## QRSL1 (Glutamyl-tRNA(Gln) amidotransferase subunit A, mitochondrial) in Gallus gallus

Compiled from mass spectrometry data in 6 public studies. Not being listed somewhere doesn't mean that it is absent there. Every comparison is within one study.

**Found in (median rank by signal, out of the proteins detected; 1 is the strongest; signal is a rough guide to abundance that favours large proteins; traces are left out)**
  liver [rank 2000 of 5300 (1 study)]
  DT40 cells [rank 2600 of 6100 (1 study)]
  midbrain [rank 2900 of 5800 (1 study)]
  chondrogenic micromass culture [rank 3000 of 5900 (1 study)]
  brain [rank 4400 of 6300 (1 study)]

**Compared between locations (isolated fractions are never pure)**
  migrasomes (trypsin) vs cell body [Gallus gallus embryo cells]: 1.7-fold higher (n=2)